ARHGAP25 (Rho GTPase-activating protein 25), Homo sapiens

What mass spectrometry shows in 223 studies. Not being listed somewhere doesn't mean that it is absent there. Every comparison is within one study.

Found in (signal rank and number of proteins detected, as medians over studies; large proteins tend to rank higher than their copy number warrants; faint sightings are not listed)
• CD4+CCR6+ T cells  no. 330 of 5000 (1 study)
• skin-derived mast cells  no. 320 of 4100 (1 study)
• regulatory T cells  no. 290 of 3100 (1 study)
• peripheral blood mononuclear cells  no. 420 of 5900 (5 studies, 240 to 1000)
• mature monocyte-derived dendritic cells  no. 340 of 3800 (1 study)
• B cells  no. 370 of 4400 (2 studies, 53 to 680)
• CD3+ T cells  no. 340 of 3100 (1 study)
• RC-K8 cells  no. 580 of 7800 (1 study)
• memory T cells  no. 500 of 5500 (1 study)
• drain fluid  no. 260 of 1500 (1 study)
• conventional CD4+ T cells  no. 380 of 3000 (1 study)
• monocyte-derived mature dendritic cells (Homo sapiens with Human alphaherpesvirus 2)  no. 470 of 3900 (1 study)
• chronic lymphocytic leukemia cells  no. 470 of 3800 (3 studies, 220 to 620)
• neutrophils  no. 430 of 3100 (4 studies, 280 to 620)
• pleura  no. 590 of 5500 (1 study)
• monocyte-derived mature dendritic cells  no. 500 of 3900 (1 study)
• adipose tissue mast cells  no. 450 of 3000 (1 study)
• KG-1a cells  no. 660 of 6000 (1 study)
• TEX cells  no. 710 of 6800 (1 study)
• naive T cells  no. 650 of 5400 (1 study)
• monocyte-derived mature dendritic cells (Homo sapiens with Human alphaherpesvirus 1)  no. 560 of 3900 (1 study)
• skin mast cells  no. 480 of 2900 (1 study)
• OCI-Ly1 cells  no. 850 of 7900 (1 study)
• blood neutrophils  no. 570 of 3500 (10 studies, middle half 510 to 980)
• head and neck squamous cell carcinoma tumor  no. 980 of 9200 (1 study)
• leukemic stem/progenitor cells  no. 960 of 7800 (1 study)
• intermediate monocytes  no. 710 of 4100 (1 study)
• SEM cells  no. 1000 of 8100 (1 study)
• peripheral blood leukocytes  no. 740 of 4100 (1 study)
• naive B cells  no. 670 of 3300 (2 studies, 530 to 810)
• Burkitt lymphoma tumor  no. 810 of 4900 (1 study)
• CD4+ T cells  no. 860 of 5200 (4 studies, 600 to 4500)
• mature monocyte-derived dendritic cells (Homo sapiens with human herpesvirus 1)  no. 760 of 3800 (1 study)
• AML blasts  no. 940 of 5800 (2 studies, 860 to 1000)
• CD34+ hematopoietic stem/progenitor cells  no. 1000 of 7000 (1 study)
• umbilical cord blood  no. 590 of 2200 (1 study)
• MUTZ-3 cells  no. 820 of 4200 (1 study)
• spleen  no. 740 of 3200 (1 study)
• CD4+ CAR-T cells  no. 930 of 5100 (1 study)
• CD8+ CAR-T cells  no. 1000 of 6400 (1 study)
• KBM-7 cells  no. 1200 of 7500 (1 study)
• induced regulatory T cells  no. 790 of 3500 (1 study)
• mobilized peripheral blood CD34+ cells  no. 1200 of 8300 (1 study)
• iPSC-derived microglia  no. 950 of 4800 (4 studies, 360 to 1100)
• activated CD4+ T cells  no. 810 of 3400 (1 study)
• microglia  no. 1200 of 7200 (1 study)
• T cells  no. 920 of 3900 (6 studies, 800 to 1100)
• HEL cells  no. 1100 of 5500 (1 study)
• gingival crevicular fluid  no. 460 of 880 (1 study)
• KG-1 cells  no. 1200 of 6000 (1 study)
• low-density neutrophils  no. 910 of 3200 (1 study)
• CD8+ T cells  no. 780 of 2400 (4 studies, 600 to 1300)
• sputum  no. 820 of 2600 (1 study)
• monocyte-derived dendritic cells  no. 760 of 2100 (1 study)
• mature monocyte-derived dendritic cells (Homo sapiens with human herpesvirus 2)  no. 1000 of 3800 (1 study)
• JeKo-1 cells  no. 1300 of 5500 (1 study)
• HEL92.1.7 cells  no. 1400 of 5800 (1 study)
• vertebra bone marrow  no. 1400 of 5400 (1 study)
• peripheral blood leukemia cells  no. 1400 of 5600 (3 studies, 1200 to 1700)
• iPSC-derived macrophages  no. 1300 of 4500 (4 studies, 320 to 2500)
• tonsil  no. 1300 of 5000 (1 study)
• peripheral blood AML blasts  no. 1400 of 5500 (1 study)
• monocytes  no. 1000 of 2900 (4 studies, 700 to 1200)
• AML cells  no. 1500 of 6000 (3 studies, 480 to 3100)
• vertebra  no. 1500 of 5700 (1 study)
• pelvis bone marrow  no. 1500 of 5500 (1 study)
• CD8+ T cell clones  no. 1100 of 2800 (1 study)
• ME-1 cells  no. 1600 of 5800 (1 study)
• monocytes (Homo sapiens with Zika virus)  no. 1200 of 2800 (1 study)
• monocyte-derived macrophages  no. 1400 of 3900 (10 studies, middle half 990 to 1700)
• CD34+ bone marrow cells  no. 1400 of 4100 (1 study)
• gingival crevicular fluid (Homo sapiens with microbial community)  no. 1100 of 2500 (1 study)
• RS4;11 cells  no. 1700 of 5800 (1 study)
• lung tumor  no. 1900 of 6600 (3 studies, 1800 to 4400)
• Kasumi-1 cells  no. 1600 of 4500 (3 studies, 610 to 2100)
• melanoma  no. 2000 of 7300 (1 study)
• pelvis  no. 1800 of 5400 (1 study)
• circulating osteoprogenitor cells  no. 1300 of 2900 (1 study)
• PLB-985 cells  no. 1900 of 5900 (1 study)
• U1 cells (Homo sapiens with Human immunodeficiency virus 1)  no. 2000 of 6400 (1 study)
• LOUCY cells  no. 1500 of 3600 (1 study)
• colon  no. 1900 of 5800 (2 studies, 730 to 3100)
• NB4 cells  no. 1800 of 4900 (2 studies, 1500 to 2100)
• HSB-2 cells  no. 1500 of 3300 (1 study)
• thymus  no. 1400 of 3100 (1 study)
• OCI-AML2 cells  no. 1900 of 5200 (2 studies)
• MOLT-4 cells  no. 2000 of 5600 (2 studies, 1800 to 2200)
• pancreatic tumor  no. 2400 of 8200 (2 studies, 2200 to 2600)
• OCI-AML5 cells  no. 2100 of 5900 (1 study)
• gastric tumor tissue immune cells  no. 1100 of 1600 (1 study)
• surgical drain fluid  no. 1100 of 1700 (1 study)
• lung  no. 2400 of 7300 (4 studies, 1600 to 2700)
• tumor-associated macrophages  no. 1900 of 4700 (2 studies, 830 to 3000)
• MM.1S cells  no. 2300 of 6400 (6 studies, 1400 to 3100)
• SET-2 cells  no. 2200 of 5900 (1 study)
• platelets  no. 1800 of 3800 (2 studies, 1700 to 1800)
• bone marrow plasma cells  no. 2000 of 4900 (2 studies, 1500 to 2500)
• THP-1 cells (Homo sapiens with Mycobacterium marinum)  no. 1600 of 3100 (1 study)
• acute myeloid leukemia cells  no. 2000 of 4300 (1 study)
• HL-60 cells  no. 2300 of 5700 (3 studies, 1700 to 3500)
• hCMEC/D3 cells  no. 1700 of 3200 (1 study)
• Jurkat cells  no. 2500 of 6800 (11 studies, middle half 2300 to 3600)
• U937 cells  no. 2400 of 5800 (5 studies, 1800 to 3000)
• OCI-AML3 cells  no. 2300 of 5200 (2 studies, 1900 to 2600)
• bronchoalveolar lavage fluid  no. 1800 of 3300 (2 studies, 960 to 2700)
• skull  no. 2300 of 5100 (1 study)
• THP-1 macrophages (Homo sapiens with Vaccinia virus)  no. 2800 of 7200 (1 study)
• nasal mucosa  no. 2100 of 4000 (1 study)
• SKM-1 cells  no. 2600 of 6000 (1 study)
• EOL-1 cells  no. 2600 of 5900 (1 study)
• MM6 cells  no. 2600 of 5900 (1 study)
• MOLM-13 cells  no. 2600 of 5800 (1 study)
• synovial membrane  no. 2800 of 7000 (1 study)
• uterine fluid  no. 1700 of 2400 (1 study)
• breast tumor  no. 2400 of 4900 (3 studies, 1400 to 3100)
• THP-1 macrophages  no. 2400 of 4800 (5 studies, 1400 to 2800)
• liver  no. 2500 of 5000 (4 studies, 2200 to 3500)
• Mono-Mac-6 cells  no. 2700 of 6000 (1 study)
• tumor  no. 2800 of 6200 (1 study)
• NCI-H929 cells  no. 3300 of 8500 (1 study)
• ileum  no. 2100 of 3500 (1 study)
• HMy2.C1R cells  no. 3200 of 7700 (1 study)
• PL-21 cells  no. 2800 of 5700 (1 study)
• Ramos cells  no. 3100 of 6700 (2 studies, 2900 to 3200)
• lymphoma cell lines  no. 3800 of 9100 (1 study)
• liver metastasis  no. 3400 of 7000 (1 study)
• metastatic pancreatic ductal adenocarcinoma tumor  no. 3500 of 7000 (1 study)
• liver sinusoidal endothelial cells  no. 3600 of 6800 (1 study)
• colorectal tumor  no. 4400 of 10000 (1 study)
• breast  no. 3400 of 5900 (1 study)
• pancreatic stroma  no. 3300 of 5300 (1 study)
• dermal microvascular endothelial cells  no. 3700 of 6500 (1 study)
• THP-1 cells  no. 3800 of 6200 (6 studies, 1700 to 4400)
• prefrontal cortex  no. 4600 of 8500 (1 study)
• colon goblet cells  no. 4200 of 6800 (1 study)
• cardiac endothelial cells  no. 4700 of 8400 (1 study)
• SIG-M5 cells  no. 3900 of 5800 (1 study)
• hepatic stellate cells  no. 4200 of 6400 (1 study)
• mesenchymal stem cells  no. 4700 of 7500 (1 study)
• ovarian tumor  no. 4700 of 7300 (3 studies, 4000 to 4900)
• K562 cells  no. 4800 of 7700 (6 studies, 3200 to 5500)
• white matter  no. 4700 of 6900 (1 study)
• MV4-11 cells  no. 5100 of 7400 (3 studies, 2800 to 6100)
• SK-MEL-28 cells  no. 6300 of 11000 (1 study)

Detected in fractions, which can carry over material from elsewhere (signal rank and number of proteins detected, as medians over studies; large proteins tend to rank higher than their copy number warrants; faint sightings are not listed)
• monocyte-derived macrophages, culture medium  no. 110 of 930 (1 study)
• neutrophils, cytosol  no. 240 of 1500 (1 study)
• KG-1a cells, SMA-resistant membranes  no. 760 of 2700 (1 study)
• plasma cells, cell surface  no. 900 of 3500 (1 study)

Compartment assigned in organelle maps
• cytosol  THP-1 cells

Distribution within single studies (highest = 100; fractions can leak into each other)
• haematopoietic and lymphoid cancer cell lines 100, biliary tract cancer cell lines 17, pleura cancer cell lines 14, upper aerodigestive tract cancer cell lines 11, down to thyroid cancer cells 4
• Kupffer cells 100, liver sinusoidal endothelial cells 9, hepatic stellate cells 9
• KG-1a cells 100, KG-1 cells 45, HEL92.1.7 cells 38, ME-1 cells 31, down to UT-7 cells 1
• COG-LL-394h cells 100, COG-LL-355h cells 100, TALL-104 cells 60, Kasumi-10 cells 57, down to MOLT-14 cells 9
• Jurkat cells 100, CAL-33 cells 21, HEK293T cells 16, SK-N-AS cells 13
• Jurkat cells 100, K562 cells 30

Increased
• chromatin fraction of human BLaER1 cells; 24 h after induction vs uninduced, both DMSO vehicle: 2x (n=3)
• chronically stimulated human primary CD8+ T cells expanded in culture; TWS119 (7 µmol/L) vs DMSO: 1.7x (n=3)
• human CHLA-25 Ewing sarcoma cells with doxycycline-inducible EWSR1-ERG shRNA; doxycycline-induced EWSR1-ERG knockdown vs untreated: 1.5x (n=3)
• CD34-positive hematopoietic stem cells from mobilized peripheral blood of healthy donors, expanded in vitro; 14 days on 3D PDMS scaffolds vs day 0: 1.6x (n=4)
• human HL-60 clone 15 cells; sodium butyrate (0.5 mM, 5 days) vs undifferentiated: 1.6x (n=4)
• human HL-60 clone 15 cells; sodium butyrate plus IL-5 (5 days) vs undifferentiated: 1.7x (n=4)
• infrarenal abdominal aorta tissue from human adults; aneurysm tissue without thrombus vs control aorta: 3.6x (n=5)
• human JeKo-1 mantle cell lymphoma cells with CRISPR activation; CTL019 CAR-T cells (3 days) vs no CAR-T cells, non-targeting control: 1.9x (n=3)
• human K562 cells with SNORD127 gene inactivated; PMA vs untreated, in SNORD127-inactivated cells: 3.7x (n=3)
• human K562 cells with SNORD98 gene inactivated; PMA vs untreated, in SNORD98-inactivated cells: 4.1x (n=4)
• human K562 cells with SNORD91A gene inactivated; PMA vs untreated, in SNORD91A-inactivated cells: 8.1x (n=4)
• human K562 leukemia cells; CDS2 knockout vs control sgRNA: 1.6x (n=4)
• formalin-fixed paraffin-embedded liver tissue from patients with hepatocellular carcinoma; lymphocyte-rich hepatocellular carcinoma vs adjacent normal tissue: 1.9x (n=13)
• liver tissue of adults; autoimmune hepatitis vs metabolic dysfunction-associated steatotic liver disease: 1.6x (n=15)
• human LX2 hepatic stellate cells; A-83-01 vs no inhibitor, both with TGFb: 1.5x (n=3)
• monocyte-derived myeloid cells from healthy human blood donors; CAF-induced MDSC vs immature dendritic cells: 2x (n=3)
• human SEM B-cell acute lymphoblastic leukemia cells carrying an auxin-inducible degron on CTCF; CTCF degradation by IAA (48 h) vs untreated: 1.4x (n=3)
• sonicate fluid from arthroplasty components removed at revision surgery from people; periprosthetic joint infection vs non-infectious arthroplasty failure: 3.4x (n=24)
• human U1 promonocytic cells latently infected with HIV-1; prostratin vs untreated: 1.8x (n=3)
• human U1 promonocytic cells latently infected with HIV-1; DON vs untreated: 1.5x (n=3)
• human U1 promonocytic cells latently infected with HIV-1; DON plus prostratin vs untreated: 1.5x (n=3)
• human U937 promonocytic cells; prostratin vs untreated: 1.4x (n=3)
• human U937 promonocytic cells; DON plus prostratin vs untreated: 1.4x (n=3)

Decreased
• adrenal gland tissue from children; adrenocortical tumour vs normal adrenal tissue: 1.8x (n=32)
• primary B cells isolated from human peripheral blood and cultured; EBV infection (2 days) vs uninfected: 1.9x (n=3)
• primary B cells isolated from human peripheral blood and cultured; EBV infection (4 days) vs uninfected: 4.2x (n=3)
• primary B cells isolated from human peripheral blood and cultured; EBV infection (7 days) vs uninfected: 5.1x (n=3)
• primary B cells isolated from human peripheral blood and cultured; EBV infection (14 days) vs uninfected: 10x (n=3)
• primary B cells isolated from human peripheral blood and cultured; EBV infection (28 days) vs uninfected: 18x (n=3)
• human CD4+ T cells isolated from blood and cultured in vitro; iTreg vs Th0 polarization, both at 5 days: 1.4x (n=3)
• in vitro polarized macrophages derived from blood monocytes of healthy donors; M1 polarization (LPS + IFN-gamma) vs M2 polarization (IL-4 + IL-13): 1.5x (n=3)
• human NCI-H929 multiple myeloma cells; KANSL2 overexpression vs empty-vector control: 1.3x (n=4)
• human OCI-Ly18 diffuse large B cell lymphoma cells; DOT1L inhibitor plus EZH2 inhibitor vs DMSO: 1.6x (n=4)
• in vitro stimulated primary human T cells; chronic vs acute stimulation at day 6: 2.2x (n=3)
• in vitro stimulated primary human T cells; chronic vs acute stimulation at day 8: 3.1x (n=3)

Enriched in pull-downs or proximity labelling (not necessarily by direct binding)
• streptavidin pull-downs of biotinylated proteins from human Jurkat T cells; Kv1.3-TurboID fusion pull-down vs non-TurboID control pull-down: quantified only in Kv1.3-TurboID (n=3)
• streptavidin pull-downs from human NB4 promyelocytic leukemia cells differentiated with ATRA for 7 days; BirA-KINDLIN3 vs wild type, both with biotin: 11x (n=3)
• streptavidin pull-downs from human NB4 promyelocytic leukemia cells differentiated with ATRA for 7 days; BirA-KINDLIN3 vs wild type, both without added biotin: 3.5x (n=3)

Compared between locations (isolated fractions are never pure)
• archival FFPE triple-negative breast cancer tissue, laser-microdissected cellular neighborhoods; immune-enriched vs tumor-enriched cellular neighborhood: 13x higher (n=4)
• Homo sapiens CD4+ T cells; nucleus vs cytosol, resting cells: 4.1x lower (n=3)
• Homo sapiens CD4+ T cells; membrane/organelle fraction vs cytosol, resting cells: 1.8x lower (n=3)
• laser-capture microdissected formalin-fixed lung tissue from humans; fibroblastic foci vs IPF alveoli: 5.4x lower (n=12)
• Homo sapiens; low-density vs normal-density neutrophils, both from G-CSF-treated donors: 2.7x lower (n=6)
• Homo sapiens; monocytes vs CD8+ T cells: 2.5x lower (n=4)
• Homo sapiens; skull vs vertebra: 1.7x lower (n=15)
• Homo sapiens; whole adipose tissue vs stromal vascular fraction: 2x lower (n=7)

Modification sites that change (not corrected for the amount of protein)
• S362 phosphorylation (P42331): human BL-2 Burkitt lymphoma cells; 30 min anti-IgM stimulation vs unstimulated, both with DMSO solvent: 1.8x higher (n=2)
• S362 phosphorylation (P42331): human skin-derived mast cells cultured from skin; SCF (8 min) vs untreated: 2.4x higher (n=3)
• S362 phosphorylation (P42331): human skin-derived mast cells cultured from skin; SCF (30 min) vs untreated: 5.8x higher (n=3)
• S362 phosphorylation (P42331): human skin-derived mast cells cultured from foreskin tissue; SCF (8 min) vs untreated: 2.8x higher (n=3)
• S362 phosphorylation (P42331): human skin-derived mast cells cultured from foreskin tissue; SCF (30 min) vs untreated: 5.8x higher (n=3)
• S379 phosphorylation (P42331): washed blood platelets from healthy adult volunteers; CRP-XL (10 µg/ml, 5 min) vs resting: 1.6x higher (n=5)
• S401 phosphorylation (P42331): human BL-2 Burkitt lymphoma cells; 30 min anti-IgM stimulation vs unstimulated, both with DMSO solvent: 2.2x higher (n=2)
• S471 phosphorylation (P42331): human BL-2 Burkitt lymphoma cells; 30 min anti-IgM stimulation vs unstimulated, both with DMSO solvent: 2.2x lower (n=2)
• S533 phosphorylation (P42331): human BL-2 Burkitt lymphoma cells; 30 min anti-IgM stimulation vs unstimulated, both with DMSO solvent: 1.4x higher (n=2)
• S533 phosphorylation (P42331): human skin-derived mast cells cultured from skin; SCF (8 min) vs untreated: 3x higher (n=3)
• S533 phosphorylation (P42331): human skin-derived mast cells cultured from skin; SCF (30 min) vs untreated: 7.1x higher (n=3)
• S533 phosphorylation (P42331): human skin-derived mast cells cultured from foreskin tissue; SCF (8 min) vs untreated: 3x higher (n=3)
• S533 phosphorylation (P42331): human skin-derived mast cells cultured from foreskin tissue; SCF (30 min) vs untreated: 7.1x higher (n=3)
• S533 phosphorylation (P42331): CMAS knockout THP-1 macrophages stimulated with LPS; lipid-tethered Siglec-9 glycopolypeptide vs vehicle, both with LPS for 5 min: 2.5x higher (n=3)
• S545 phosphorylation (P42331): human skin-derived mast cells cultured from skin; SCF (30 min) vs untreated: 2.2x lower (n=3)
• S545 phosphorylation (P42331): human skin-derived mast cells cultured from foreskin tissue; SCF (30 min) vs untreated: 2.2x lower (n=3)
• Y167 phosphotyrosine (P42331): human TMD8 lymphoma cells expressing BTK; pirtobrutinib vs DMSO in wild-type BTK cells: 1.5x higher (n=2)
• Y167 phosphotyrosine (P42331): human TMD8 lymphoma cells expressing BTK; pirtobrutinib vs DMSO in BTK L528W cells: 1.3x higher (n=3)
• Y502 phosphotyrosine (P42331): human TMD8 lymphoma cells expressing BTK; pirtobrutinib vs DMSO in wild-type BTK cells: 1.4x higher (n=2)